HPV16 E6 co-immunoprecipitation versus empty-vector control in human normal oral keratinocytes

Normal human oral keratinocytes carrying an HPV16 E6 expression vector or the empty vector were used, and E6 was immunoprecipitated to identify the proteins bound to it. E6 is the viral oncoprotein that drives HPV-associated carcinogenesis, largely by recruiting host ubiquitin ligases to degrade tumour suppressors such as p53. Comparing E6 pull-downs with pull-downs from empty-vector cells separates E6-associated proteins from proteins that bind the beads or antibody nonspecifically.

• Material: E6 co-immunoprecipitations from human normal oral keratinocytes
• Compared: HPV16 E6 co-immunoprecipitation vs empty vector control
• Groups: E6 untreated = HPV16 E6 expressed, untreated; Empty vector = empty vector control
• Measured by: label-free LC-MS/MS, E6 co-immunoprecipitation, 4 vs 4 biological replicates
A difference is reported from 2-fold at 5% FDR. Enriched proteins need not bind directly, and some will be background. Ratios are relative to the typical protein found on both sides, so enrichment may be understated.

Of 1008 proteins compared, 8 were enriched.

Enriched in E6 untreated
gene,protein_name,fold,replicates_agreeing,q
UBR4,E3 ubiquitin-protein ligase UBR4,2.9×,4/4,0.01
POLR2A,DNA-directed RNA polymerase II subunit RPB1,2.7×,4/4,0.02
H1-1,Histone H1.1,2.3×,4/4,0.01
PARP1,Poly [ADP-ribose] polymerase 1,2.1×,4/4,0.02
CIT,Citron Rho-interacting kinase,2.1×,4/4,0.01
H1-3,Histone H1.3,2.1×,4/4,0.04
H1-5,Histone H1.5,2×,4/4,0.04

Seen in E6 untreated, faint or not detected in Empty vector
gene,description,replicates_detected
E6,Protein E6,4/4

Apart from the E6 bait, the enriched proteins are large nuclear, ubiquitin-pathway or cytokinesis proteins: the E3 ligase UBR4, the largest RNA polymerase II subunit POLR2A, PARP1 and citron kinase. Three linker histones (H1.1, H1.3, H1.5) also rise, and histones are shifted upward overall. Linker histones and PARP1 bind chromatin and often co-purify in pull-downs, so they may reflect E6's nuclear localisation rather than direct binding.